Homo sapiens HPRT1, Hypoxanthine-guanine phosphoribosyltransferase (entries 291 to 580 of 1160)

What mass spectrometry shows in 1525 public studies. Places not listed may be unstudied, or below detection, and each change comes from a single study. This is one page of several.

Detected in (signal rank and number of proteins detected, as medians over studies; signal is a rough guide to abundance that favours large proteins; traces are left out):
  hCMEC/D3 cells	rank 840 of 5500 (2 studies, 530 to 1200)
  SH-SY5Y cells	rank 960 of 7100 (16 studies, middle half 770 to 1100)
  SK-N-BE(2) cells	rank 930 of 6600 (2 studies, 830 to 1000)
  MDA-MB-231-LM2 cells	rank 860 of 5600 (1 study)
  lymphoblastoid cells	rank 690 of 3600 (2 studies, 500 to 870)
  ML-2 cells	rank 870 of 5800 (1 study)
  enteroids	rank 910 of 6300 (1 study)
  cerebral organoids	rank 870 of 5700 (8 studies, middle half 550 to 1300)
  B-ALL cells	rank 490 of 1800 (1 study)
  A673 cells	rank 890 of 5900 (2 studies, 880 to 900)
  THP-1 cells (Homo sapiens with Mycobacterium marinum)	rank 640 of 3100 (1 study)
  ECRF24 cells	rank 670 of 3300 (1 study)
  jejunal mucosa	rank 930 of 6400 (1 study)
  pluripotent stem cells	rank 880 of 5600 (1 study)
  tumor interstitial fluid	rank 430 of 1400 (2 studies, 300 to 570)
  monocyte-derived mature dendritic cells (Homo sapiens with Human alphaherpesvirus 1)	rank 730 of 3900 (1 study)
  KBM-7 cells	rank 1000 of 7500 (1 study)
  memory T cells	rank 870 of 5500 (1 study)
  patient-derived tumoroids	rank 960 of 6600 (1 study)
  intervertebral disc	rank 440 of 1400 (1 study)
  brain endothelial cells	rank 1100 of 8500 (1 study)
  HEL cells	rank 870 of 5500 (1 study)
  skin-derived mast cells	rank 760 of 4100 (1 study)
  MNT-1 cells	rank 900 of 5800 (2 studies, 700 to 1100)
  MUTZ-3 cells	rank 770 of 4200 (1 study)
  SeAx cells	rank 700 of 3500 (1 study)
  pleura	rank 890 of 5500 (1 study)
  THP-1 macrophages	rank 820 of 4800 (9 studies, middle half 770 to 880)
  AGS cells	rank 870 of 5300 (3 studies, 850 to 1200)
  SK-MEL-2 cells	rank 970 of 6600 (1 study)
  Hs 766T cells	rank 590 of 2400 (2 studies, 560 to 610)
  carotid artery	rank 560 of 2200 (1 study)
  THP-1 cells	rank 800 of 4400 (20 studies, middle half 580 to 1100)
  ChiPS4 cells	rank 750 of 3900 (1 study)
  HCT116 cells	rank 860 of 5100 (34 studies, middle half 700 to 1000)
  kidney endothelial cells	rank 1100 of 8500 (1 study)
  Caco-2 cells	rank 810 of 4500 (7 studies, 390 to 1200)
  MDA-MB-231 cells	rank 780 of 4100 (40 studies, middle half 620 to 930)
  surgical drain fluid	rank 500 of 1700 (1 study)
  HUVEC	rank 960 of 6300 (6 studies, 690 to 1300)
  HBEC3-KT cells	rank 820 of 4600 (1 study)
  pancreatic islets	rank 830 of 4700 (3 studies, 800 to 1700)
  Caki-2 cells	rank 550 of 2100 (2 studies, 480 to 630)
  anterior lens capsule	rank 900 of 5500 (1 study)
  iPSC-derived microglia	rank 840 of 4800 (4 studies, 510 to 2600)
  regulatory T cells	rank 680 of 3100 (1 study)
  CD4+CCR6+ T cells	rank 870 of 5000 (1 study)
  cardiac endothelial cells	rank 1100 of 8400 (1 study)
  sweat	rank 370 of 920 (2 studies, 370 to 380)
  PL45 cells	rank 620 of 2500 (1 study)
  BT-549 cells	rank 950 of 5900 (4 studies, 560 to 1500)
  peripheral blood AML blasts	rank 920 of 5500 (1 study)
  iPSC-derived myoblasts	rank 940 of 5700 (1 study)
  SUM159PT cells	rank 930 of 5600 (5 studies, 290 to 1600)
  T-ALL cells	rank 860 of 4800 (2 studies, 660 to 1100)
  HT-1080 cells	rank 880 of 5000 (5 studies, 770 to 2100)
  KM12L4a cells	rank 940 of 5600 (1 study)
  intrahepatic cholangiocarcinoma cell lines	rank 650 of 2700 (1 study)
  A-498 cells	rank 920 of 5300 (2 studies, 800 to 1000)
  bone marrow leukemic blasts	rank 590 of 2200 (1 study)
  ovarian tumor	rank 1100 of 7300 (3 studies, 940 to 1300)
  OCI-AML2 cells	rank 920 of 5200 (2 studies, 630 to 1200)
  NCI-H1568 cells	rank 1100 of 7200 (1 study)
  SK-OV-3 cells	rank 800 of 3900 (5 studies, 550 to 1100)
  HepAD38 cells	rank 850 of 4400 (1 study)
  MKN cells	rank 610 of 2200 (1 study)
  NCI-H1650 cells	rank 750 of 3300 (1 study)
  TT cells	rank 1200 of 8100 (1 study)
  hTERT RPE-1 cells	rank 1100 of 7100 (3 studies, 680 to 1800)
  endothelial colony forming cells	rank 1200 of 8300 (1 study)
  naive T cells	rank 950 of 5400 (1 study)
  drain fluid	rank 500 of 1500 (1 study)
  macrophages	rank 780 of 3600 (2 studies, 500 to 1100)
  HPNE cells	rank 910 of 4900 (1 study)
  ES-2 cells	rank 900 of 4800 (1 study)
  monocytes	rank 700 of 2900 (4 studies, 460 to 860)
  bladder cancer cell lines	rank 910 of 4900 (1 study)
  U1 cells (Homo sapiens with Human immunodeficiency virus 1)	rank 1000 of 6400 (1 study)
  gastric cancer cell lines	rank 1100 of 7500 (1 study)
  placenta barrier model	rank 1100 of 7000 (1 study)
  A549 cells (Homo sapiens with Human adenovirus C serotype 5)	rank 980 of 5600 (1 study)
  liver endothelial cells	rank 1200 of 8400 (1 study)
  OCI cells	rank 710 of 2900 (1 study)
  HCC38 cells	rank 410 of 960 (1 study)
  KGN cells	rank 850 of 4100 (3 studies, 540 to 1200)
  HEK293T cells (Homo sapiens with Human immunodeficiency virus 2)	rank 380 of 820 (1 study)
  KCNR cells	rank 1200 of 8700 (1 study)
  T2 cells	rank 910 of 4700 (1 study)
  ARPE-19 cells	rank 1100 of 6600 (2 studies, 530 to 1600)
  umbilical vein endothelial cells	rank 850 of 4100 (6 studies, 600 to 1300)
  A1847 cells	rank 880 of 4400 (1 study)
  EA.hy926 cells	rank 1200 of 7900 (2 studies, 970 to 1400)
  Capan-2 cells	rank 660 of 2400 (3 studies, 570 to 1000)
  Ishikawa cells	rank 980 of 5400 (2 studies, 890 to 1100)
  adipose tissue mast cells	rank 730 of 3000 (1 study)
  BE(2)-C cells	rank 990 of 5400 (2 studies, 790 to 1200)
  intervertebral disc (Homo sapiens with Mycobacterium tuberculosis)	rank 500 of 1400 (1 study)
  lung endothelial cells	rank 1200 of 8500 (1 study)
  SK-N-BE(2) cells (Homo sapiens with Human alphaherpesvirus 3)	rank 1000 of 5600 (1 study)
  Hs68 cells	rank 460 of 1200 (1 study)
  monocyte-derived mature dendritic cells (Homo sapiens with Human alphaherpesvirus 2)	rank 840 of 3900 (1 study)
  SUIT-2.028 cells	rank 570 of 1700 (1 study)
  LPS141 cells	rank 1100 of 6600 (1 study)
  primary hepatocytes	rank 950 of 4900 (3 studies, 910 to 1100)
  acute myeloid leukemia cells	rank 890 of 4300 (1 study)
  CFPAC-1 cells	rank 640 of 2200 (2 studies, 560 to 720)
  H1975 cells	rank 750 of 3000 (1 study)
  patient-derived glioblastoma cells	rank 880 of 4100 (1 study)
  cortical organoids	rank 960 of 4900 (4 studies, 620 to 1600)
  HFF-1 cells	rank 940 of 4700 (4 studies, 880 to 1400)
  cervical squamous cell carcinoma cells	rank 1100 of 6300 (1 study)
  U2OS cells	rank 990 of 5200 (18 studies, middle half 900 to 1200)
  epithelial cells	rank 740 of 2900 (1 study)
  jejunal enterocytes	rank 1100 of 6200 (1 study)
  telencephalic organoids	rank 1100 of 5900 (1 study)
  neuroepithelial stem cells	rank 790 of 3200 (1 study)
  cartilage chondrocytes	rank 770 of 3100 (1 study)
  LS174T cells	rank 960 of 4700 (2 studies, 770 to 1100)
  Mono-Mac-6 cells	rank 1100 of 6000 (1 study)
  podocytes	rank 720 of 2700 (2 studies, 570 to 870)
  OV81.2 cells	rank 1200 of 7200 (1 study)
  CD4+ CAR-T cells	rank 1000 of 5100 (1 study)
  2102Ep cells	rank 800 of 3200 (1 study)
  occipital artery	rank 920 of 4200 (1 study)
  chronic lymphocytic leukemia cells	rank 880 of 3800 (3 studies, 750 to 1900)
  ACHN cells	rank 830 of 3400 (1 study)
  internal thoracic artery endothelial cells	rank 780 of 3000 (1 study)
  RPE1 cells	rank 790 of 3000 (5 studies, 490 to 820)
  liver metastasis	rank 1200 of 7000 (1 study)
  C-33 A cells	rank 530 of 1400 (1 study)
  LN-229 cells	rank 640 of 2000 (2 studies, 170 to 1100)
  THP-1 cells (Homo sapiens with Semliki Forest virus)	rank 1000 of 4900 (1 study)
  HCA2 fibroblasts	rank 640 of 2000 (1 study)
  olfactory neuroepithelial cells	rank 780 of 2900 (1 study)
  meningioma	rank 670 of 2100 (1 study)
  WM239A cells	rank 1200 of 7200 (1 study)
  induced pluripotent stem cells	rank 1200 of 7000 (20 studies, middle half 820 to 1600)
  SNU-C5 cells (Homo sapiens with Escherichia coli)	rank 1400 of 9100 (1 study)
  Panc 10.05 cells	rank 1100 of 5500 (1 study)
  AML blasts	rank 1100 of 5800 (2 studies, 900 to 1300)
  oral squamous cell carcinoma tissue	rank 600 of 1700 (1 study)
  WM-266-4 cells	rank 720 of 2500 (1 study)
  BT12 cells	rank 710 of 2400 (1 study)
  monocytes (Homo sapiens with Zika virus)	rank 780 of 2800 (1 study)
  SK-N-SH cells (Homo sapiens with Severe acute respiratory syndrome coronavirus 2)	rank 1000 of 4600 (1 study)
  HFE cells	rank 600 of 1700 (1 study)
  MM6 cells	rank 1100 of 5900 (1 study)
  SNU-C5 cells	rank 1300 of 8000 (1 study)
  A549 cells (Homo sapiens with Simian adenovirus Y25 with Severe acute respiratory syndrome coronavirus 2)	rank 1200 of 6400 (1 study)
  left ventricle	rank 1000 of 5000 (5 studies, 840 to 1700)
  HaCaT cells	rank 710 of 2300 (10 studies, middle half 630 to 880)
  MDA-MB-468 cells	rank 1100 of 5600 (5 studies, 910 to 1700)
  LM2 cells	rank 1300 of 7400 (1 study)
  temporal artery	rank 960 of 4200 (1 study)
  colorectal tumor	rank 940 of 4000 (5 studies, 800 to 1300)
  QH cells	rank 890 of 3500 (1 study)
  fibroblasts	rank 1200 of 6800 (5 studies, 1100 to 2300)
  Calu-3 cells	rank 1300 of 7400 (2 studies, 520 to 2100)
  seminal vesicle	rank 640 of 1800 (1 study)
  naive B cells	rank 860 of 3300 (2 studies, 830 to 890)
  OCI-Ly1 cells	rank 1300 of 7900 (1 study)
  luminal progenitor cells	rank 1200 of 5800 (1 study)
  sensorimotor cortex	rank 860 of 3200 (1 study)
  mature monocyte-derived dendritic cells	rank 940 of 3800 (1 study)
  LNCaP-abl cells	rank 660 of 1900 (1 study)
  head and neck squamous cell carcinoma tumor	rank 1500 of 9200 (1 study)
  iPS cells	rank 890 of 3400 (5 studies, 690 to 980)
  bronchoalveolar lavage fluid	rank 680 of 2000 (3 studies, 640 to 1200)
  NUGC cells	rank 730 of 2200 (1 study)
  middle temporal gyrus	rank 880 of 3200 (1 study)
  synovial membrane	rank 1300 of 7000 (1 study)
  C-28/I2 cells	rank 950 of 3800 (1 study)
  NCI-H292 cells	rank 700 of 2000 (1 study)
  organotypic epidermis	rank 1300 of 6700 (1 study)
  RD cells	rank 1400 of 7700 (2 studies, 920 to 1800)
  NCI-H23 cells	rank 1100 of 5400 (2 studies, 790 to 1500)
  Caco-2 cells (Homo sapiens with Severe acute respiratory syndrome coronavirus 2)	rank 1100 of 5100 (4 studies, 710 to 2200)
  BT-474 cells	rank 1200 of 5800 (4 studies, 880 to 2700)
  blood plasma	rank 400 of 650 (2 studies, 220 to 570)
  dermal lymphatic endothelial cells	rank 1100 of 4600 (1 study)
  KURAMOCHI cells	rank 1100 of 5100 (1 study)
  HEK293T cells (Homo sapiens with Human immunodeficiency virus 1)	rank 440 of 800 (1 study)
  epidermis of skin equivalent	rank 950 of 3700 (1 study)
  Burkitt lymphoma tumor	rank 1100 of 4900 (1 study)
  temporal lobe	rank 970 of 3800 (1 study)
  Purkinje cells	rank 920 of 3400 (1 study)
  renal proximal tubular epithelial cells	rank 1400 of 7500 (1 study)
  dental pulp stem cells	rank 1000 of 4400 (1 study)
  CD3+ T cells	rank 880 of 3100 (1 study)
  NLF cells	rank 950 of 3600 (1 study)
  neural progenitor cells	rank 1200 of 5700 (5 studies, 450 to 3200)
  SEM cells	rank 1400 of 8100 (1 study)
  pancreatic tumor	rank 1100 of 5100 (4 studies, 920 to 1200)
  colon organoids	rank 920 of 3300 (3 studies, 710 to 940)
  thrombus	rank 670 of 1800 (2 studies, 260 to 1100)
  blood outgrowth endothelial cells	rank 1500 of 8300 (1 study)
  GSC456 glioblastoma stem cells	rank 1300 of 7000 (1 study)
  skin fibroblasts	rank 1000 of 4100 (8 studies, middle half 940 to 1200)
  renal proximal tubular epithelial cells (Homo sapiens with BK polyomavirus)	rank 1400 of 7500 (1 study)
  urothelial cells	rank 1400 of 7500 (1 study)
  pancreatic ductal adenocarcinoma cells	rank 610 of 1400 (1 study)
  urinary bladder	rank 1100 of 4600 (1 study)
  anus	rank 820 of 2600 (1 study)
  JeKo-1 cells	rank 1200 of 5500 (1 study)
  OVCAR-3 cells	rank 1400 of 7300 (3 studies, 310 to 3500)
  lymph node perfusate	rank 620 of 1500 (1 study)
  monocyte-derived macrophages	rank 1100 of 5000 (8 studies, middle half 1000 to 1300)
  iPSC-derived podocytes	rank 950 of 3400 (1 study)
  cholangiocytes	rank 1400 of 7500 (1 study)
  epidermis	rank 660 of 1700 (2 studies, 650 to 680)
  MCF10A cells	rank 1100 of 4500 (10 studies, middle half 820 to 1400)
  thyroid gland	rank 1000 of 4000 (3 studies, 720 to 1100)
  aortic endothelial cells	rank 1300 of 6100 (2 studies, 1100 to 1500)
  conventional CD4+ T cells	rank 890 of 3000 (1 study)
  KM12 cells	rank 1200 of 5500 (2 studies, 980 to 1500)
  mesangial cells	rank 1400 of 6800 (1 study)
  kidney tubulointerstitium	rank 1400 of 6800 (1 study)
  saliva	rank 450 of 750 (4 studies, 320 to 510)
  OSU-CLL cells	rank 480 of 840 (1 study)
  skin mast cells	rank 900 of 2900 (1 study)
  urothelial cells (Homo sapiens with BK polyomavirus)	rank 1400 of 7500 (1 study)
  dermis	rank 840 of 2500 (2 studies, 480 to 1200)
  right atrium	rank 1200 of 5200 (2 studies, 1100 to 1300)
  CD4+ T cells	rank 1200 of 5200 (4 studies, 530 to 2700)
  high-grade glioma	rank 980 of 3500 (2 studies, 870 to 1100)
  tumor pericytes	rank 1300 of 5600 (1 study)
  skin tumor	rank 1400 of 6500 (1 study)
  aortic valve	rank 1000 of 3800 (1 study)
  ovarian clear cell carcinoma cells	rank 1300 of 6100 (1 study)
  bone marrow mesenchymal progenitor cells	rank 990 of 3500 (1 study)
  NBL-S cells	rank 1100 of 3900 (1 study)
  SK-MEL-239 cells	rank 1200 of 4700 (1 study)
  left atrium	rank 1200 of 5300 (1 study)
  coronary artery endothelial cells	rank 1100 of 3900 (4 studies, 900 to 1300)
  HFF-1 cells (Homo sapiens with Monkeypox virus)	rank 940 of 3000 (1 study)
  uterine fluid	rank 840 of 2400 (1 study)
  pancreas	rank 1200 of 4500 (5 studies, 1000 to 1600)
  synovial fibroblasts	rank 1100 of 4100 (2 studies, 720 to 1500)
  MEG-01 cells	rank 1500 of 7300 (2 studies, 680 to 2300)
  sonicate fluid	rank 740 of 1900 (2 studies, 370 to 1100)
  iPSC-derived retinal pigment epithelium	rank 1500 of 7600 (1 study)
  iPSC-derived neurons	rank 1400 of 6800 (6 studies, 900 to 4000)
  cultured breast cell line	rank 1400 of 6900 (1 study)
  infected red blood cells (Plasmodium falciparum with Homo sapiens)	rank 750 of 1900 (1 study)
  granulosa cells	rank 1100 of 4000 (4 studies, 680 to 1100)
  gingival crevicular fluid	rank 510 of 880 (1 study)
  tonsil	rank 1000 of 3600 (2 studies, 900 to 1200)
  dermal fibroblasts	rank 1300 of 5300 (10 studies, middle half 1000 to 1900)
  oral squamous cell carcinoma	rank 1200 of 4600 (1 study)
  intestinal organoid monolayers (Homo sapiens with microbial community)	rank 1400 of 6300 (1 study)
  glioblastoma stem cells	rank 940 of 2900 (2 studies, 610 to 1300)
  KYSE-270 cells	rank 1600 of 8300 (1 study)
  keratinocytes	rank 1100 of 4100 (6 studies, 800 to 2000)
  IGROV1 cells	rank 1300 of 5200 (1 study)
  leukocytes	rank 520 of 880 (1 study)
  DKFZ-BT66 cells	rank 1300 of 5700 (1 study)
  blood platelets	rank 890 of 2600 (4 studies, 440 to 1300)
  epiretinal membrane	rank 600 of 1200 (1 study)
  THP-1 macrophages (Homo sapiens with Vaccinia virus)	rank 1500 of 7200 (1 study)
  temporal cortex	rank 1200 of 4800 (2 studies, 1000 to 1400)
  thymus	rank 980 of 3100 (1 study)
  bile	rank 790 of 2000 (2 studies, 500 to 1100)
  HFFF-TERT fibroblasts (Homo sapiens with Vaccinia virus)	rank 1500 of 6900 (2 studies, 630 to 2300)
  heart left ventricle	rank 1200 of 4300 (4 studies, 1000 to 1300)
  glioblastoma	rank 1100 of 3600 (7 studies, 600 to 1300)
  liver	rank 1200 of 4700 (19 studies, middle half 1000 to 1600)
  endometrium	rank 1100 of 4000 (1 study)
  diffuse intrinsic pontine glioma cells	rank 910 of 2600 (1 study)
  1BR3-hTERT cells	rank 1500 of 7400 (1 study)
  thoracic aorta	rank 1500 of 6800 (1 study)
  glioblastoma tumor	rank 1000 of 3100 (1 study)
  carotid atherosclerotic plaque	rank 990 of 3000 (2 studies, 960 to 1000)
  adrenal medulla	rank 890 of 2400 (1 study)
  Patu-T cells	rank 950 of 2800 (1 study)
  Mast97 cells	rank 1700 of 8700 (1 study)
  neural stem cells	rank 1700 of 8400 (2 studies, 1200 to 2100)
  H292 cells	rank 740 of 1700 (1 study)
  endothelial cells	rank 1200 of 4300 (1 study)
  interventricular septum	rank 1300 of 5400 (1 study)
  kidney	rank 1000 of 3200 (7 studies, 810 to 3200)
  umbilical cord blood	rank 860 of 2200 (1 study)
  T47D cells	rank 1200 of 4300 (8 studies, middle half 1100 to 1500)
  iris	rank 970 of 2800 (1 study)
  GP2d cells	rank 1400 of 6200 (1 study)
  ileum	rank 1100 of 3500 (1 study)
  induced neurons	rank 1400 of 5900 (5 studies, 990 to 3600)
  trophoblast stem cells	rank 1300 of 5200 (2 studies, 1300 to 1400)
  urothelial tumor cells	rank 1100 of 3700 (1 study)
  HFFF-TERT fibroblasts	rank 1500 of 6900 (2 studies, 610 to 2500)
  brain microvascular endothelial cells	rank 1300 of 4900 (5 studies, 780 to 1500)